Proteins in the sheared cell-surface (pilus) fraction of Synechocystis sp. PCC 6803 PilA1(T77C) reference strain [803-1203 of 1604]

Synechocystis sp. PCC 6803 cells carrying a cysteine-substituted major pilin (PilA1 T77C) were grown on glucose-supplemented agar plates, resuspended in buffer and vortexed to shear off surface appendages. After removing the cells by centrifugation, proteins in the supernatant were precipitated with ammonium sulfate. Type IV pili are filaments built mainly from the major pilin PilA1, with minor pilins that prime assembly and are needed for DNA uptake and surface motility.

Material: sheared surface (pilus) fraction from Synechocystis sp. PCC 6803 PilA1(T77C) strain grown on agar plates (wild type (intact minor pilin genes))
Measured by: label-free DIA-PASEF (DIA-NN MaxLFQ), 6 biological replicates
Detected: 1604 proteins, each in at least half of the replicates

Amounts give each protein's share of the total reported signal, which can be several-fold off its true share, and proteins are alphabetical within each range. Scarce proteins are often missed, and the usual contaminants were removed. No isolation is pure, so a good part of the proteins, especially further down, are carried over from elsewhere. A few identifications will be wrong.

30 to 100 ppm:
adhA Aldehyde reductase AdhA [P74721]
alaS Alanine--tRNA ligase [P74423]
anmK Anhydro-N-acetylmuramic acid kinase [P74706]
argS Arginine--tRNA ligase [Q55486]
aroE Shikimate dehydrogenase (NADP(+)) [P74591]
ccmK3 Carboxysome shell protein CcmK3 [P73406]
chr1_282265
coaE Dephospho-CoA kinase [Q55515]
cpcE Phycocyanobilin lyase subunit alpha [P73638]
crhR RNA helicase CrhR [Q55804]
csd Probable cysteine desulfurase [Q55793]
cugP UTP--glucose-1-phosphate uridylyltransferase [P74285]
cysS Cysteine--tRNA ligase [P74330]
ddl D-alanine--D-alanine ligase [P73632]
dfa3 Putative diflavin flavoprotein A 3 [P74373]
dnaK3 Chaperone protein dnaK3 [P73098]
feoB Fe(2+) transporter FeoB [P73182]
flpA Protein FLAP1 homolog A [P74433]
fmt Methionyl-tRNA formyltransferase [Q55163]
fni Isopentenyl-diphosphate delta-isomerase [P74287]
ftsY Signal recognition particle receptor FtsY [P73930]
fur Ferric uptake regulation protein [P74739]
gatA Glutamyl-tRNA(Gln) amidotransferase subunit A [P73558]
gcvH Glycine cleavage system H protein [P73560]
gcvP Glycine dehydrogenase (decarboxylating) [P74416]
glbN Group 1 truncated hemoglobin GlbN [P73925]
glyQ Glycine--tRNA ligase alpha subunit [Q55716]
gpsA Glycerol-3-phosphate dehydrogenase [NAD(P)+] [P73033]
hemA Glutamyl-tRNA reductase [P28463]
hhoB Putative serine protease HhoB [P73940]
hisA 1-(5-phosphoribosyl)-5-[(5-phosphoribosylamino)methylideneamino] imidazole-4-carboxamide isomerase [P74561]
hisF Imidazole glycerol phosphate synthase subunit HisF [P74106]
hisH Imidazole glycerol phosphate synthase subunit HisH [Q55805]
hisI Histidine biosynthesis bifunctional protein HisIE [P74755]
ispE 4-diphosphocytidyl-2-C-methyl-D-erythritol kinase [P72663]
kaiB1 Circadian clock oscillator protein KaiB1 [P74645]
kaiC3 Circadian clock protein KaiC3 [P74503]
lepA Elongation factor 4 [P74751]
ligA DNA ligase [P72588]
lpxB Lipid-A-disaccharide synthase [Q57310]
lpxD UDP-3-O-acylglucosamine N-acyltransferase [Q55612]
lysA Diaminopimelate decarboxylase [Q55484]
lysS Lysine--tRNA ligase [P73443]
mdh Malate dehydrogenase [Q55383]
metH Methionine synthase [Q55786]
minC Probable septum site-determining protein MinC [Q55901]
mnmE tRNA modification GTPase MnmE [P73839]
mrp Iron-sulfur cluster carrier protein [P53383]
murD UDP-N-acetylmuramoylalanine--D-glutamate ligase [P73668]
murF UDP-N-acetylmuramoyl-tripeptide--D-alanyl-D-alanine ligase [P45450]
murQ N-acetylmuramic acid 6-phosphate etherase [P73585]
nadC Probable nicotinate-nucleotide pyrophosphorylase [carboxylating] [P74301]
nadE Glutamine-dependent NAD(+) synthetase [P74292]
narB Nitrate reductase [P73448]
ndbB Demethylphylloquinone reductase NdbB [P73735]
ndhJ NAD(P)H-quinone oxidoreductase subunit J [P19125]
ndhM NAD(P)H-quinone oxidoreductase subunit M [P74338]
nrtB Nitrate import permease protein NrtB [P73451]
ntcA Global nitrogen regulator [P33779]
pdxJ Pyridoxine 5'-phosphate synthase [P72776]
petD Cytochrome b6-f complex subunit 4 [P27589]
petJ Cytochrome c6 [P46445]
phrA Deoxyribodipyrimidine photo-lyase [Q55081]
proA1 Gamma-glutamyl phosphate reductase 1 [P54902]
pstB3 Phosphate import ATP-binding protein PstB 3 [P73788]
psysa_6401
purF Amidophosphoribosyltransferase [Q55621]
purT Formate-dependent phosphoribosylglycinamide formyltransferase [Q55336]
pyrC' Probable dihydroorotase-like protein [P72934]
pyrG CTP synthase [P74208]
queF NADPH-dependent 7-cyano-7-deazaguanine reductase [Q55978]
raf1 RuBisCO accumulation factor 1 [Q55875]
ribH 6,7-dimethyl-8-ribityllumazine synthase [P73527]
rimM Ribosome maturation factor RimM [P74035]
rlpA Probable endolytic peptidoglycan transglycosylase RlpA [Q55752]
rne Ribonuclease E [P72656]
rpmE Large ribosomal subunit protein bL31 [P73292]
secD Protein translocase subunit SecD [Q55610]
sigC Probable RNA polymerase sigma-C factor [Q59996]
sll0008 Sll0008 protein
sll0033 prolycopene isomerase
sll0034 Sll0034 protein
sll0042
sll0053
sll0069 Sll0069 protein
sll0086 Putative arsenical pump-driving ATPase [Q55794]
sll0100 Probable hydrolase sll0100 [P54984]
sll0136
sll0149 Sll0149 protein
sll0157 Sll0157 protein
sll0162 Sll0162 protein
sll0169 Sll0169 protein
sll0188 Sll0188 protein
sll0230 UPF0045 protein sll0230 [P72699]
sll0237 Sll0237 protein
sll0396 OmpR subfamily
sll0443 Sll0443 protein
sll0446 Sll0446 protein
sll0471 Sll0471 protein
sll0518 Sll0518 protein
sll0540 Sll0540 protein
sll0558 Ycf53-like protein [P72583]
sll0563 Sll0563 protein
sll0585 Sll0585 protein
sll0606 Sll0606 protein
sll0638 Sll0638 protein
sll0681
sll0749 Sll0749 protein
sll0759 ABC transporter
sll0761 Sll0761 protein
sll0814 Sll0814 protein
sll0828 Putative amidase [Q55424]
sll0873 Carboxyaminopropylagmatine decarboxylase [P73562]
sll0886 Sll0886 protein
sll0936 Uncharacterized protein sll0936 [P72861]
sll1021 Flotillin family inner membrane protein sll1021 [P72929]
sll1023
sll1036 Sll1036 protein
sll1054 Sll1054 protein
sll1062 Sll1062 protein
sll1064 Sll1064 protein
sll1086 Sll1086 protein
sll1143
sll1206
sll1221
sll1239 Sll1239 protein
sll1252 Sll1252 protein
sll1258 Sll1258 protein
sll1289 Sll1289 protein
sll1296 histidine kinase
sll1308 Sll1308 protein
sll1367 Sll1367 protein
sll1404 Putative biopolymer transport protein ExbB-like 3 [P72604]
sll1453
sll1481 Sll1481 protein
sll1526 Uncharacterized protein sll1526 [P74360]
sll1550 Sll1550 protein
sll1552 Sll1552 protein
sll1575
sll1620 Sll1620 protein
sll1625
sll1628 Sll1628 protein
sll1673 histidine kinase
sll1675 Sll1675 protein
sll1689
sll1735 Uncharacterized protein sll1735 [P73392]
sll1764 Sll1764 protein
sll1769 Thylakoid protein sll1769 [P73628]
sll1863 Sll1863 protein
sll1866 L-threonylcarbamoyladenylate synthase
sll1884 Sll1884 protein
sll1913 Sll1913 protein
sll1938 Sll1938 protein
sll5033 Sll5033 protein
sll5059 histidine kinase
sll7090 Uncharacterized protein
slr0042 Slr0042 protein
slr0065 Slr0065 protein
slr0106 Slr0106 protein
slr0121 Slr0121 protein
slr0147 Slr0147 protein
slr0191
slr0208 peptidylprolyl isomerase
slr0209 Slr0209 protein
slr0226 Slr0226 protein
slr0242
slr0257
slr0322 histidine kinase
slr0362 Slr0362 protein
slr0369 Cation or drug efflux system protein
slr0402 dITP/XTP pyrophosphatase [P74432]
slr0439 Slr0439 protein
slr0443 Slr0443 protein
slr0493
slr0514 Slr0514 protein
slr0591 Ribonucleoside-diphosphate reductase subunit beta
slr0602 Slr0602 protein
slr0654 Slr0654 protein
slr0670 Slr0670 protein
slr0677 Putative biopolymer transport protein ExbB-like 2 [P72941]
slr0698 Slr0698 protein
slr0721
slr0723 Slr0723 protein
slr0731 Slr0731 protein
slr0740 Slr0740 protein
slr0751 TPR repeat-containing protein slr0751 [Q04737]
slr0806 Slr0806 protein
slr0848 Slr0848 protein
slr0852 Slr0852 protein
slr0867 Slr0867 protein
slr0869 Slr0869 protein
slr0876 Slr0876 protein
slr0890 Slr0890 protein
slr0923 Probable small ribosomal subunit protein cS23 [Q55385]
slr0941 Slr0941 protein
slr0962 Slr0962 protein
slr1067
slr1087 Slr1087 protein
slr1100 Slr1100 protein
slr1104 Slr1104 protein
slr1106
slr1139 Thioredoxin-like protein slr1139 [P73263]
slr1188
slr1203 Slr1203 protein
slr1208 Short-chain alcohol dehydrogenase family
slr1210 Slr1210 protein
slr1224
slr1240 Slr1240 protein
slr1258 Slr1258 protein
slr1259 Slr1259 protein
slr1261 Uncharacterized protein slr1261 [P73801]
slr1353 Uncharacterized protein slr1353 [P42350]
slr1362 Slr1362 protein
slr1368
slr1378 Slr1378 protein
slr1444 Slr1444 protein
slr1470 Slr1470 protein
slr1484 Slr1484 protein
slr1492
slr1501 Slr1501 protein
slr1534 Putative carboxypeptidase slr1534 [P74220]
slr1557 Slr1557 protein
slr1571 Slr1571 protein
slr1648 Slr1648 protein
slr1659 Slr1659 protein
slr1702 Slr1702 protein
slr1708 Lysostaphin
slr1732 Slr1732 protein
slr1735 ABC transporter
slr1740 Extracellular solute-binding protein
slr1752 Slr1752 protein
slr1768 Slr1768 protein
slr1773 Slr1773 protein
slr1814 Slr1814 protein
slr1826 Slr1826 protein
slr1846 Uncharacterized monothiol glutaredoxin ycf64-like [P73056]
slr1856 Anti-sigma factor antagonist
slr1857
slr1881
slr1895 Slr1895 protein
slr1897
slr1915 Slr1915 protein
slr1929 Slr1929 protein
slr1933
slr1968 Slr1968 protein
slr1970 Slr1970 protein
slr1975 Renin-binding protein
slr1977 Slr1977 protein
slr2017 Slr2017 protein
slr2074
slr2088
slr2143
slr8030 Slr8030 protein
speB1 N(1)-aminopropylagmatine ureohydrolase [P72703]
spkB Serine/threonine-protein kinase B [P74297]
ssl1918 Ssl1918 protein
ssr0693 Ssr0693 protein
ssr1114 Ssr1114 protein
ssr2857 Ssr2857 protein
ssr3341 Ssr3341 protein
trpD Anthranilate phosphoribosyltransferase [P73617]
trpE Anthranilate synthase component 1 [P20170]
txlA Thiol:disulfide interchange protein TxlA homolog [P73920]
tyrS Tyrosine--tRNA ligase [P73141]
upp Uracil phosphoribosyltransferase [P72753]
ycf3 Photosystem I assembly protein Ycf3 [P74063]
ycf39 Photosystem II assembly factor Ycf39 [P74429]
yidC Membrane protein insertase YidC [P74155]

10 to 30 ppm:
accA Acetyl-coenzyme A carboxylase carboxyl transferase subunit alpha [P74638]
acsF1 Magnesium-protoporphyrin IX monomethyl ester [oxidative] cyclase 1 [P72584]
bicA Bicarbonate transporter BicA [Q55415]
cbiX Sirohydrochlorin cobaltochelatase [Q55451]
ccmP Carboxysome shell protein CcmP [Q55550]
chlD Magnesium-chelatase subunit ChlD [P72772]
chr1_114270
chr1_16981
chr1_314381
cpcF Phycocyanin alpha phycocyanobilin lyase CpcF [P72652]
era GTPase Era [Q55526]
folP Dihydropteroate synthase [P73248]
ftsH1 ATP-dependent zinc metalloprotease FtsH 1 [P73179]
fumC Fumarate hydratase class II [Q55674]
gcvT Aminomethyltransferase [P54261]
glmU Bifunctional protein GlmU [Q55504]
ispH 4-hydroxy-3-methylbut-2-enyl diphosphate reductase [Q55643]
kaiB3 Circadian clock protein KaiB3 [Q55819]
kaiC1 Circadian clock oscillator protein KaiC 1 [P74646]
kdpD Putative sensor protein KdpD [P73870]
panB 3-methyl-2-oxobutanoate hydroxymethyltransferase [P52997]
panC/cmk Bifunctional pantoate ligase/cytidylate kinase [Q55074]
phaC Poly(3-hydroxyalkanoate) polymerase subunit PhaC [P73390]
purE N5-carboxyaminoimidazole ribonucleotide mutase [Q55498]
pyrC Dihydroorotase [P74438]
pyrD Dihydroorotate dehydrogenase (quinone) [P74782]
rplY Large ribosomal subunit protein bL25 [P73289]
rsmH Ribosomal RNA small subunit methyltransferase H [P73460]
sbpA Sulfate-binding protein [Q01903]
sll0023 Sll0023 protein
sll0043 histidine kinase
sll0142 Cation or drug efflux system protein
sll0163 Uncharacterized WD repeat-containing protein sll0163 [Q55563]
sll0244
sll0306
sll0445 Sll0445 protein
sll0497 Sll0497 protein
sll0499 Sll0499 protein
sll0513 Sll0513 protein
sll0602 Sll0602 protein
sll0672 Cation-transporting ATPase E1-E2 ATPase
sll0685 Sll0685 protein
sll0764
sll0829 Uncharacterized methyltransferase sll0829 [Q55423]
sll0839 Sll0839 protein
sll0909 Sll0909 protein
sll0911 Sll0911 protein
sll1127
sll1180
sll1217 Sll1217 protein
sll1224
sll1290 Uncharacterized ribonuclease sll1290 [P73177]
sll1291 PatA subfamily
sll1329 Monophosphatase
sll1334 histidine kinase
sll1344 Sll1344 protein
sll1355 Sll1355 protein
sll1369 Sll1369 protein
sll1371 Catabolite gene activator protein
sll1456 Sll1456 protein
sll1541 Apocarotenoid-15,15'-oxygenase [P74334]
sll1612
sll1878 ABC transporter
sll1888 Circadian input-output histidine kinase CikA
sll1949 Sll1949 protein
sll1950 Sll1950 protein
sll1956 Sll1956 protein
sll5066 Sll5066 protein
sll7086 Uncharacterized protein
sll8007 DUF5615 domain-containing protein
slr0081 Sensory transduction protein RegX3
slr0105 Slr0105 protein
slr0184 Slr0184 protein
slr0197 phospholipase D
slr0201
slr0216
slr0229 Uncharacterized oxidoreductase slr0229 [Q55702]
slr0325 Slr0325 protein
slr0361 Uncharacterized RNA pseudouridine synthase slr0361 [Q55578]
slr0378 7-beta-(4-carbaxybutanamido)cephalosporanic acid acylase
slr0467
slr0477
slr0480
slr0502
slr0535 Serine proteinase
slr0537 Uncharacterized sugar kinase slr0537 [Q55480]
slr0579 Slr0579 protein
slr0637 Slr0637 protein
slr0689 Slr0689 protein
slr0692
slr0729 Thylakoid-associated protein slr0729 [P72673]
slr0782 L-amino acid dehydrogenase [Q55629]
slr0818 Slr0818 protein
slr0862
slr0882 Slr0882 protein
slr0929 Slr0929 protein
slr0937 Slr0937 protein
slr0955 Uncharacterized tRNA/rRNA methyltransferase slr0955 [P74328]
slr1101 Universal stress protein Slr1101 [P72745]
slr1110 Slr1110 protein
slr1125
slr1195 Slr1195 protein
slr1205 Ferredoxin component
slr1275 Slr1275 protein
slr1413 Slr1413 protein
slr1435
slr1468 Tymocyte protein cThy28kD
slr1472 Slr1472 protein
slr1537 Slr1537 protein
slr1562 Probable glutaredoxin slr1562 [P74593]
slr1618 Slr1618 protein
slr1764 Uncharacterized protein slr1764 [P73042]
slr1861 Slr1861 protein
slr1877
slr1907 Slr1907 protein
slr1926 Slr1926 protein
slr1962 Slr1962 protein
slr2041
slr2084 Slr2084 protein
slr2089
slr7011 CRISPR-associated protein Csc3
slr7024 Slr7024 protein
slr7060 Slr7060 protein
speA1 Biosynthetic arginine decarboxylase 1 [P74576]
speA2 Biosynthetic arginine decarboxylase 2 [P72587]
ssl0832 Ssl0832 protein
ssl1792 Ssl1792 protein
ssl2733 Ssl2733 protein
ssr1853 Ssr1853 protein
ssr3122 Uncharacterized protein ssr3122 [P73055]
thf1 Protein Thf1 [P73956]
trpA Tryptophan synthase alpha chain [P77960]
ydiU Protein nucleotidyltransferase YdiU [P73436]